**Pof1b (Protein POF1B), Mus musculus [Q8K4L4]**

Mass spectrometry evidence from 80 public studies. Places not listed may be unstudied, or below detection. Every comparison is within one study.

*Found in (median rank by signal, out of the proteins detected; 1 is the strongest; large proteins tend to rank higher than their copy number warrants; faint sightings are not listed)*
- paw skin  rank 200 of 6900 (2 studies)
- colon epithelium (Mus musculus with Citrobacter rodentium)  rank 200 of 6300 (1 study)
- saliva  rank 280 of 2700 (1 study)
- colon epithelial cells  rank 400 of 5800 (4 studies, 290 to 1800)
- skeletal muscle endothelial cells  rank 160 of 810 (1 study)
- heart endothelial cells  rank 210 of 820 (1 study)
- intestinal crypts  rank 470 of 3800 (2 studies, 410 to 520)
- intestinal villus  rank 260 of 1000 (1 study)
- gastric epithelial cells  rank 540 of 4400 (1 study)
- back skin  rank 520 of 3600 (1 study)
- trachea  rank 340 of 1300 (1 study)
- forepaw  rank 600 of 3500 (1 study)
- intestinal smooth muscle  rank 320 of 960 (1 study)
- lung endothelial cells  rank 350 of 900 (1 study)
- Paneth cells  rank 810 of 4600 (1 study)
- skin  rank 640 of 2600 (4 studies, 200 to 1600)
- tear fluid  rank 450 of 1300 (2 studies, 370 to 540)
- Paneth cells (Mus musculus with Salmonella enterica)  rank 860 of 4600 (1 study)
- colon (Mus musculus with Citrobacter rodentium)  rank 890 of 4700 (1 study)
- ear dermis  rank 580 of 2000 (1 study)
- intestinal crypt (Paneth cell-enriched)  rank 440 of 1000 (1 study)
- intestinal epithelial cells  rank 1200 of 7300 (1 study)
- cone photoreceptors  rank 540 of 1100 (1 study)
- distal colon  rank 1300 of 6000 (1 study)
- cecal submucosal edema  rank 820 of 2100 (1 study)
- sublingual gland  rank 1100 of 3900 (1 study)
- submandibular gland  rank 1200 of 3900 (1 study)
- proximal colon  rank 1500 of 5900 (1 study)
- colon enterocytes  rank 750 of 1500 (1 study)
- colonic mucus  rank 780 of 1500 (1 study)
- ileum  rank 1700 of 6100 (1 study)
- cecum  rank 1400 of 4200 (1 study)
- large intestine  rank 1800 of 7300 (1 study)
- jejunum  rank 1800 of 6700 (2 studies, 1400 to 2200)
- colon  rank 1400 of 3900 (9 studies, middle half 1100 to 1400)
- Hepa 1-6 cells  rank 1500 of 4500 (1 study)
- colon absorptive progenitor cells  rank 930 of 1600 (1 study)
- tail tendon  rank 1100 of 2300 (1 study)
- naive CD4+ T cells  rank 1500 of 3800 (2 studies, 1300 to 1600)
- morula  rank 1400 of 3300 (1 study)
- colon crypt stem cells  rank 1000 of 1600 (1 study)
- cerebrospinal fluid  rank 1100 of 1800 (1 study)
- intestine  rank 2300 of 7600 (3 studies, 1700 to 2900)
- T cells  rank 1800 of 4000 (1 study)
- stomach  rank 2600 of 7700 (3 studies, 1800 to 3900)
- pancreatic cancer organoids  rank 2300 of 5100 (1 study)
- glomerulus  rank 2200 of 4300 (2 studies, 920 to 3400)
- hepatoma cells  rank 3200 of 8600 (1 study)
- blood basophils  rank 2100 of 3700 (1 study)
- soleus muscle  rank 2500 of 4900 (2 studies, 2100 to 2800)
- intestinal organoids  rank 2800 of 5300 (2 studies, 2300 to 3300)
- small intestine  rank 3200 of 6000 (2 studies, 2600 to 3800)
- lung  rank 3700 of 6400 (8 studies, middle half 2600 to 5100)
- microglia  rank 3900 of 6000 (1 study)

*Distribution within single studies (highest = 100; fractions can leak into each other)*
- large intestine 100, stomach 98, small intestine 61, lung 16
- paw skin 100

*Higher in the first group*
- decellularized extracellular matrix of colon from mice | DSS colitis day 38 vs healthy | 4.5x (n=5)
- mini-gut organoids grown from mouse Lgr5+ intestinal stem cells in Matrigel | differentiated enterocyte-like state (Wnt inhibition with IWP-2) vs crypt-like state (Wnt stimulation with CHIR99021) | 1.7x (n=3)
- mini-gut organoids grown in Matrigel from mouse Lgr5+ intestinal stem cells | differentiated (Wnt inhibition, IWP-2) vs crypt-like (Wnt stimulation, CHIR99021) | 1.7x (n=3)
- small intestinal organoids from VillinCreER T2 Cdk8 flox/flox Cdk19 knockout mice | 4-OHT-induced Cdk8 deletion (Cdk8/19 knockout) vs ethanol vehicle | 1.6x (n=3)

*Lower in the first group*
- B cells purified from lymph nodes of adult C57BL/6 mice | anti-IgM (40 h) vs naive | quantified only in naive (n=3)
- B cells purified from lymph nodes of adult C57BL/6 mice | anti-IgM + IL-4 (40 h) vs naive | quantified only in naive (n=3)
- mouse Hepa1-6 hepatoma cells | 6-AN/Cys@ZIF-8 (24 h) vs untreated | quantified only in control (n=4)
- matrix vesicles isolated from extracellular matrix of MC3T3-E1 mouse osteoblast cultures | day 21 vs day 7 of osteogenic differentiation | 3.1x (n=3)
- spleen of C57BL/6J mice | 8 weeks vs 4 weeks of age | 2x (n=10)
- tears of adult female mice | corneal abrasion (18 h) vs basal, in Pax6+/+ mice | 1.9x (n=5)

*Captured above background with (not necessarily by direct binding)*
- BiCAP GFP-trap pull-downs of FAM134B1-Venus fragment complexes from C2C12 myotubes | doxycycline-induced V2 complementation vs no doxycycline | 3x (n=4)
- streptavidin pull-downs of biotinylated proteins from mouse cortical neurons | PSD95 turboID vs cytosolic turboID | 3.1x (n=2)

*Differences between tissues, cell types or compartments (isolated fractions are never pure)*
- Mus musculus | cTECs vs mTECs | 3.1x lower (n=3)
- Mus musculus | distal vs proximal colon epithelium | 1.6x lower (n=4)
- laser-capture microdissected regions of mouse small intestine | crypt region (Paneth cell-enriched) vs villi | 1.9x lower (n=3)
- Mus musculus nuclear extract | lung vs liver, ZT10 | quantified only in Lung ZT10 (n=3)
- Mus musculus | epithelial cell-enriched fraction vs whole jejunum tissue | 1.7x higher (n=9)